## Emc3, ER membrane protein complex subunit 3, Mus musculus

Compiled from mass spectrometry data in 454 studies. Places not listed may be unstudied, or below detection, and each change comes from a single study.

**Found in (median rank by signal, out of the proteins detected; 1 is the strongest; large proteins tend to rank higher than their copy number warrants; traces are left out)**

- Neuro-2a cells: #760 of 6900 (3 studies, 710 to 2600)
- liver-recruited macrophages: #710 of 4600 (1 study)
- tenocytes: #1100 of 6200 (1 study)
- hematopoietic progenitor cells: #1200 of 6600 (1 study)
- dorsal root ganglion: #1300 of 7900 (3 studies, 1100 to 2500)
- KP-1 cells: #1000 of 3600 (1 study)
- gonadal white adipocytes: #1500 of 7600 (1 study)
- cardiac outflow tract: #1400 of 6200 (1 study)
- IMG microglial cells: #1600 of 7700 (2 studies, 1600 to 1700)
- forebrain excitatory neurons: #1300 of 4700 (1 study)
- cultured microglia: #1700 of 7000 (1 study)
- spermatocytes: #1600 of 7000 (1 study)
- Purkinje cells: #1000 of 2600 (1 study)
- calvarial osteoblasts: #1500 of 4800 (1 study)
- pancreas: #1800 of 7400 (2 studies, 1500 to 2100)
- quadriceps muscle: #1300 of 4000 (3 studies, 1200 to 2000)
- KPK cells: #1300 of 3700 (1 study)
- brain endothelial cells: #1600 of 5500 (3 studies, 1300 to 2400)
- bone marrow-derived dendritic cells (Mus musculus with Murine coronavirus): #1100 of 2600 (1 study)
- immortalized macrophages: #1600 of 4900 (1 study)
- hippocampal neurons: #1900 of 7300 (2 studies, 1800 to 2100)
- C2C12 myotubes: #1400 of 3600 (3 studies, 930 to 2000)
- colon epithelium (Mus musculus with Citrobacter rodentium): #1800 of 6300 (1 study)
- Hoxb8-derived macrophages: #1700 of 5100 (2 studies, 1500 to 1900)
- cardiomyocytes: #1800 of 5800 (2 studies, 1200 to 2400)
- γδT17 cells: #1900 of 6100 (1 study)
- mixed forebrain culture: #1400 of 3300 (1 study)
- astrocytes: #2000 of 6800 (2 studies, 1600 to 2400)
- J774A.1 cells: #1900 of 5900 (1 study)
- hepatoma cells: #2300 of 8600 (1 study)
- nucleus pulposus: #1600 of 4300 (1 study)
- brown adipose tissue: #1800 of 5000 (8 studies, middle half 1100 to 2100)
- splenic red pulp macrophages: #2000 of 6400 (1 study)
- macrophages: #1900 of 5500 (2 studies, 1600 to 2200)
- podocytes: #1500 of 3500 (1 study)
- lymph node fibroblastic reticular cells: #1400 of 2800 (1 study)
- spinal cord neural stem cells: #1900 of 5400 (1 study)
- adipose tissue: #2100 of 6500 (1 study)
- tibialis anterior muscle: #1400 of 3000 (1 study)
- embryonic fibroblasts: #2100 of 6400 (20 studies, middle half 1700 to 2600)
- pre-B cells: #1500 of 3100 (1 study)
- fibroblasts: #2100 of 6400 (2 studies, 1900 to 2400)
- aortic root: #1400 of 2400 (1 study)
- paw skin: #2300 of 6900 (2 studies, 2000 to 2500)
- cortical cultures (Mus musculus with Human alphaherpesvirus 1): #1800 of 4100 (1 study)
- cerebellum: #2200 of 6300 (6 studies, 1900 to 3200)
- cortical cultures: #1800 of 4200 (1 study)
- cortical GFP-negative cells: #1700 of 3900 (2 studies, 1500 to 2000)
- skeletal muscle fibers: #1200 of 1800 (1 study)
- peritoneal macrophages: #2300 of 6800 (1 study)
- lung fibroblasts: #2400 of 7100 (1 study)
- C2C12 cells: #2200 of 6100 (2 studies, 2100 to 2300)
- soleus muscle: #2000 of 4900 (4 studies, 1200 to 2500)
- superior mesenteric artery: #1400 of 2400 (1 study)
- diaphragm: #2200 of 6100 (1 study)
- Pfa1 cells: #1800 of 4100 (1 study)
- gastric epithelial cells: #1900 of 4400 (1 study)
- skeletal muscle: #1800 of 3700 (10 studies, middle half 1600 to 2300)
- neural retina: #2300 of 6200 (2 studies, 1900 to 2700)
- bone marrow-derived dendritic cells: #1600 of 2900 (2 studies, 1100 to 2000)
- visceral adipose tissue: #2700 of 8700 (1 study)
- liver: #2100 of 5300 (60 studies, middle half 1800 to 2800)
- CD8+ T cells: #2400 of 6700 (12 studies, middle half 2000 to 3100)
- osteoclasts: #1700 of 3400 (1 study)
- bEnd.3 cells: #2200 of 5300 (2 studies, 1900 to 2400)
- small intestine: #2500 of 6900 (1 study)
- bone marrow-derived macrophages: #2300 of 6200 (8 studies, middle half 2000 to 2600)
- granulosa cells: #1700 of 3200 (1 study)
- spermatogonia: #2500 of 7300 (1 study)
- small intestine epithelium: #2100 of 4900 (1 study)
- inhibitory forebrain neurons: #1800 of 3800 (1 study)
- Paneth cells: #2100 of 4600 (1 study)
- NCU10K cells: #1800 of 3600 (1 study)
- hypothalamus: #2600 of 7100 (3 studies, 2000 to 4000)
- pericytes: #2200 of 5000 (1 study)
- Th17 cells: #2400 of 6000 (1 study)
- brainstem: #2200 of 5000 (2 studies, 1900 to 2400)
- subcutaneous white adipose tissue: #2600 of 6900 (2 studies, 2100 to 3000)
- hippocampus: #2500 of 6500 (15 studies, middle half 2100 to 2800)
- mast cells: #2500 of 6600 (1 study)
- microglia: #2400 of 6000 (9 studies, middle half 2200 to 2900)
- colon epithelial cells: #2200 of 4700 (5 studies, 1200 to 2800)
- natural killer cells: #2100 of 4600 (2 studies, 1400 to 2800)
- B16-F10 cells: #2700 of 7400 (1 study)
- thoracic aorta: #2800 of 7900 (1 study)
- Paneth cells (Mus musculus with Salmonella enterica): #2100 of 4600 (1 study)
- Y1 cells: #1800 of 3400 (1 study)
- intestinal epithelial cells: #2700 of 7300 (1 study)
- T-cell blasts: #2000 of 4100 (1 study)
- epididymal white adipose tissue: #2500 of 6200 (3 studies, 1800 to 2600)
- cerebral cortex: #2600 of 6600 (7 studies, 1900 to 4000)
- heart: #2200 of 4800 (15 studies, middle half 1900 to 2700)
- CLU177 cells: #2100 of 4100 (1 study)
- subcutaneous adipose tissue: #3000 of 8700 (1 study)
- kidney: #2400 of 5700 (17 studies, middle half 1900 to 2900)
- neural stem cells: #2600 of 6500 (2 studies)
- hepatocytes: #2300 of 4900 (4 studies, 830 to 2800)
- pulmonary artery smooth muscle cells: #1500 of 2200 (1 study)
- primary neurons: #3100 of 9200 (1 study)
- primary hepatocytes: #2300 of 4900 (2 studies, 1900 to 2600)
- alveolar macrophages: #2100 of 4000 (1 study)
- LM3 cells: #2500 of 5800 (1 study)
- heart left ventricle: #2300 of 5000 (1 study)
- pancreatic islets: #2800 of 7200 (4 studies, 2100 to 3500)
- thymus: #2900 of 7900 (2 studies, 2500 to 3400)
- forebrain: #2900 of 7600 (1 study)
- spinal cord macrophages: #3000 of 8400 (1 study)
- Hoxb8-derived neutrophils: #2100 of 3900 (1 study)
- cortical neurons: #2500 of 5500 (7 studies, 1900 to 3500)
- lung: #2700 of 6600 (9 studies, middle half 2600 to 2900)
- sperm: #2300 of 4600 (2 studies, 2000 to 2600)
- BV-2 cells: #2700 of 6200 (3 studies, 1900 to 2800)
- mammary xenograft tumor (Homo sapiens with Mus musculus): #3100 of 8100 (1 study)
- gastrocnemius muscle: #2200 of 4100 (3 studies, 1500 to 2300)
- round spermatids: #2700 of 6100 (2 studies, 2300 to 3100)
- aorta: #2300 of 4600 (2 studies, 1700 to 3000)
- T cells: #2800 of 6800 (2 studies, 2200 to 3500)
- MIN6 cells: #2600 of 5600 (2 studies, 1800 to 3500)
- GT1-7 cells: #2100 of 3700 (1 study)
- pancreatic cancer cells: #3000 of 7100 (1 study)
- embryo head: #3000 of 7400 (1 study)
- intestinal organoids: #2600 of 5300 (2 studies, 2400 to 2800)
- small cell lung cancer cells: #2700 of 5700 (1 study)
- NSC-34 cells: #2800 of 6300 (1 study)
- spinal cord stem cell cultures: #2500 of 4900 (1 study)
- kidney tubules: #2800 of 6100 (2 studies, 2600 to 3000)
- Hoxb8 progenitor cells: #2500 of 4800 (1 study)
- glomerulus: #2300 of 4200 (3 studies, 1600 to 2700)
- MEF cells: #2600 of 5100 (1 study)
- cortical astrocytes: #2900 of 6500 (1 study)
- N9 microglia: #2900 of 6300 (1 study)
- pancreatic cancer organoids: #2600 of 5100 (1 study)
- cytotoxic T cells: #3000 of 6600 (5 studies, 2600 to 3200)
- colon: #3300 of 8200 (4 studies, 2300 to 3900)
- ovary: #3100 of 6900 (2 studies, 2600 to 3600)
- left ventricle: #2600 of 5100 (2 studies, 2500 to 2800)
- NIH-3T3 cells: #2900 of 5800 (4 studies, 2800 to 2900)
- primary myoblasts: #2700 of 5000 (2 studies, 2600 to 2700)
- embryonic cerebral cortex: #2900 of 6200 (2 studies, 2700 to 3200)
- B16 cells: #2800 of 5600 (1 study)
- prefrontal cortex: #2900 of 6200 (3 studies, 2900 to 3900)
- spinal cord: #2700 of 5300 (2 studies, 2000 to 3500)
- muscle stem cells: #2900 of 5900 (2 studies, 2600 to 3200)
- RAW264.7 cells: #2700 of 5300 (3 studies, 2700 to 3400)
- AML12 cells: #2400 of 4100 (3 studies, 1800 to 2600)
- corpus callosum: #2700 of 5100 (2 studies)
- testis: #3400 of 7800 (4 studies, 2400 to 5000)
- lung neutrophils: #2500 of 4200 (1 study)
- immortalized bone marrow-derived macrophages: #2900 of 5600 (2 studies, 2600 to 3200)
- BMA3.1A7 cells: #2900 of 5500 (1 study)
- mesangial cells: #2300 of 3500 (1 study)
- sciatic nerve: #3200 of 6700 (4 studies, 1500 to 3600)
- stomach: #3400 of 7700 (3 studies, 3400 to 4900)
- brain: #3100 of 6000 (24 studies, middle half 2200 to 3500)
- retina: #2900 of 5400 (6 studies, 1400 to 3700)
- anterior presomitic mesoderm: #3400 of 7500 (1 study)
- submandibular gland: #2500 of 3900 (1 study)
- spleen B cells: #3100 of 5900 (2 studies, 2900 to 3300)
- somites: #3500 of 7500 (1 study)
- activated CD4+ T cells: #2700 of 4600 (2 studies, 2500 to 3000)
- glomerular endothelial cells: #2600 of 4000 (1 study)
- Ba/F3 cells: #3000 of 5300 (2 studies, 2600 to 3400)
- Hepa 1-6 cells: #3600 of 7800 (1 study)
- preosteoclasts: #3100 of 5600 (1 study)
- LLC cells: #3000 of 5500 (1 study)
- bone marrow monocytes: #2600 of 4100 (1 study)
- cancer-associated fibroblasts: #3100 of 5500 (1 study)
- cortex: #3400 of 6700 (1 study)
- lymph node T cells: #3500 of 7000 (1 study)
- right ventricle: #3000 of 4900 (1 study)
- activated B cells: #3800 of 7800 (2 studies, 3000 to 4600)
- cortical neurons (Mus musculus with West Nile virus): #3000 of 4800 (1 study)
- striatum: #3500 of 6500 (5 studies, 2800 to 5900)
- MutuDC cells: #3500 of 6400 (1 study)
- ML-1 cells: #3600 of 7000 (1 study)
- liver sinusoidal endothelial cells: #3500 of 6500 (1 study)
- circle of Willis: #2700 of 4000 (1 study)
- bone marrow neutrophils: #2800 of 4100 (2 studies, 2700 to 2900)
- spleen: #3900 of 8200 (6 studies, 2800 to 4800)
- posterior presomitic mesoderm: #3700 of 7400 (1 study)
- lung tumor: #3100 of 5000 (2 studies, 3000 to 3200)
- embryonic stem cells: #3300 of 5600 (13 studies, middle half 2900 to 3700)
- naive CD4+ T cells: #2900 of 4500 (1 study)
- ileum: #3500 of 6100 (1 study)
- bone marrow pro/pre-B cells: #2900 of 4200 (1 study)
- embryo: #3300 of 5400 (2 studies, 3200 to 3400)
- blood myeloid cells: #3500 of 6000 (1 study)
- mIMCD-3 cells: #3100 of 4700 (1 study)
- Th2 cells: #3800 of 7200 (2 studies, 3700 to 4000)
- calvaria: #3100 of 4600 (1 study)
- head: #3500 of 5800 (1 study)
- AML cells: #3500 of 5600 (1 study)
- CD4+ T cells: #3900 of 7100 (6 studies, 2800 to 4900)
- thalamus: #4400 of 8800 (1 study)
- distal colon: #3600 of 6000 (1 study)
- skin fibroblasts: #3500 of 5400 (1 study)
- B cells: #4000 of 6800 (2 studies, 3600 to 4400)
- proximal colon: #3800 of 5900 (1 study)
- gastruloids: #3500 of 5000 (1 study)
- pancreatic epithelial cells: #3600 of 5400 (1 study)
- forearm bone: #4000 of 6400 (1 study)
- intestine: #4500 of 7800 (2 studies, 3700 to 5200)
- kidney glomerulus: #4900 of 8800 (1 study)
- blood progenitor cells: #4900 of 8300 (1 study)
- gonadal adipose tissue: #4300 of 6400 (1 study)
- glomeruli: #6100 of 9700 (1 study)

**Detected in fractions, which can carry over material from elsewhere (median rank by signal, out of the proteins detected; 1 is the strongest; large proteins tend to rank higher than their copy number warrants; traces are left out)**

- B16-F10 cells, protein aggregates: #220 of 1400 (1 study)
- GT1-7 cells, light organelle pellet: #590 of 3500 (1 study)
- brain microvessels, microvascular fragments: #1000 of 9100 (1 study)
- mesothelial cells, membranes: #910 of 6000 (1 study)
- small intestinal epithelial cells, membranes: #960 of 6400 (1 study)
- brown adipocytes, mitochondria: #720 of 3200 (1 study)
- GT1-7 cells, mitochondria: #900 of 3400 (1 study)
- bone marrow, membranes: #1500 of 8500 (1 study)
- C2C12 cells, nucleus: #1300 of 5800 (1 study)
- gonadal white adipocytes, culture medium: #1500 of 6900 (1 study)
- cortical neuron soma, soma: #1600 of 5800 (1 study)
- kidney, nuclear extract: #1800 of 7200 (1 study)
- liver, nuclear extract: #1800 of 6500 (1 study)
- embryonic stem cells, nucleus: #2000 of 6700 (1 study)
- hippocampus, synaptosomes: #2400 of 8100 (1 study)

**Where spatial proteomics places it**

- endoplasmic reticulum: cortical neurons, primary neurons, kidney, liver, tibialis anterior muscle
- endoplasmic reticulum and golgi apparatus: E14TG2a cells

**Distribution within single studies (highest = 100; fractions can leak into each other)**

- podocytes 100, glomerular endothelial cells 36, mesangial cells 34
- liver 100, kidney 80, brain 53
- kidney 100, spleen 21, thymus 18, lung 13
- cultured microglia 100, BV-2 cells 69, microglia 48
- dorsal root ganglion 100, paw skin 55, dorsal spinal cord 51, sciatic nerve 26
- fractions of neural stem cells: nucleus 100, whole 66, cytosol 16
- fractions of 4T1 cells: blebbisomes 100, 2800 g pellet 99, motile vesicles 29, large extracellular vesicles 28, down to small extracellular vesicles 3

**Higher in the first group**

- LPS + IL-4 stimulation vs naive, in primary B cells from mouse lymph nodes, activated in culture: 1.6× (n=3)
- activated vs naive, in primary B cells from mouse lymph nodes: 1.8× (n=3)
- LPS and IL-4 (24 h) vs naive, in CD19+ B cells sorted from lymph nodes of adult C57BL/6 mice: 1.6× (n=3)
- anti-CD40 (40 h) vs naive, in B cells purified from lymph nodes of adult C57BL/6 mice: 1.5× (n=3)
- anti-IgM (40 h) vs naive, in B cells purified from lymph nodes of adult C57BL/6 mice: 2.1× (n=3)
- anti-IgM + anti-CD40 (40 h) vs naive, in B cells purified from lymph nodes of adult C57BL/6 mice: 2.1× (n=3)
- anti-IgM + anti-CD40 + IL-4 (40 h) vs naive, in B cells purified from lymph nodes of adult C57BL/6 mice: 1.7× (n=3)
- sorafenib vs DMSO, in C2C12 mouse myotubes: 1.5× (n=3)
- CD3/CD28 activation for 24 h vs non-stimulated, empty vector, in primary CD4+ T cells from mice transduced with an empty vector: 1.7× (n=4)
- CD3/CD28 activation for 48 h vs non-stimulated, empty vector, in primary CD4+ T cells from mice transduced with an empty vector: 2.1× (n=4)
- CYLD-deficient vs wild-type, day 3 of reprogramming, in mouse embryonic fibroblasts and early iPSC colonies during reprogramming with Yamanaka factors: 1.6× (n=3)
- CYLD-deficient vs wild-type, day 4 of reprogramming, in mouse embryonic fibroblasts and early iPSC colonies during reprogramming with Yamanaka factors: 2.5× (n=3)
- 72 h vs 0 h, in mouse embryonic stem cell-derived gastruloids: 1.5× (n=3)
- 96 h vs 0 h, in mouse embryonic stem cell-derived gastruloids: 1.6× (n=3)
- 120 h vs 0 h, in mouse embryonic stem cell-derived gastruloids: 1.7× (n=3)
- AML1-ETO-driven vs MLL-AF9-driven leukemia, in leukemia stem cell-enriched GFP+Kit+ bone marrow cells from mice transplanted with LSK cells transduced with an oncogene: 1.9× (n=4)
- HCC recurrence vs no recurrence, in distant normal liver tissue of mice with hepatocellular carcinoma: 1.6× (n=7)
- postnatal day 5 vs day 2, in oocytes isolated from mouse ovaries: 1.9× (n=6)
- 24 h 2D culture of primary hepatocytes vs whole liver, in primary hepatocytes isolated from liver of adult male C57BL/6NTac mice and 2D-cultured vs liver of adult male C57BL/6NTac mice: 2.1× (n=8)
- zygotene vs leptotene spermatocytes, in sorted male germ cells from mouse testis: 1.9× (n=3)
- hypoxia vs normoxia, wild type, in murine T cells: 1.6× (n=4)

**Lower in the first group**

- Ant2 knockout vs wild type, in CD8 T cells from spleen of mice: quantified only in Wild type (n=5)
- epiblast-like stem cells (72 h) vs 2iL ground state, in mouse E14Tg2a embryonic stem cells: 1.7× (n=3)
- 4 weeks high-fat diet then 4 weeks chow vs 8 weeks regular chow, in epididymal visceral white adipose tissue of mice: 1.7× (n=5)
- smooth muscle-specific LRP1 knockout vs wild type, in superior mesenteric artery of 14-week-old mice: 1.6× (n=4)

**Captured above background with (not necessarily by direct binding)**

- SSBP1 antibody vs PABPC1 antibody, in antibody-guided proximity-labeling pull-downs from mouse RAW264.7 macrophage cells: 4.1× (n=3)

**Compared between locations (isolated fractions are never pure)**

- MoVes vs small EVs, in extracellular vesicles from mouse 4T1 breast cancer cells: 12× higher (n=3)
- brain capillary fraction vs whole brain lysate, in Mus musculus: 1.6× higher (n=4)
- isolated brain endothelial cells vs full brain tissue, in Mus musculus: 1.9× higher (n=4)
- cerebellum vs frontal cortex, in Mus musculus: 1.5× higher (n=8)
- dorsal spinal cord vs dorsal root ganglia, in Mus musculus: 1.9× lower (n=6)
- kidney vs brain, in Mus musculus: 1.5× higher (n=2)
- kidney vs brain, in Mus musculus: 1.4× higher (n=2)
- kidney vs liver, ZT7, in Mus musculus nuclear extract: 1.6× lower (n=3)
- liver vs brain, in Mus musculus: 1.9× higher (n=2)
- liver vs brain, in Mus musculus: 1.4× higher (n=2)
- lung vs kidney, in Mus musculus: 8.5× lower (n=3)
- lung vs liver, ZT7, in Mus musculus nuclear extract: 3× lower (n=3)
- lung vs liver, ZT10, in Mus musculus nuclear extract: 2.1× lower (n=3)
- nucleus vs cytosol, in mouse neural stem cells: 5.5× higher (n=4)
- pDC vs cDC1, in Mus musculus: 4.3× higher (n=4)
- podocytes vs endothelial cells, in Mus musculus: 2.8× higher (n=5)
- TIS vs parental cell lysate, in Mus musculus T-cell blasts: 8.7× lower (n=3)
- exosomes vs parental cell lysate, in Mus musculus T-cell blasts: 25× lower (n=3)
- exosomes vs parental cell lysate, in Mus musculus T-cell blasts: 3.5× lower (n=3)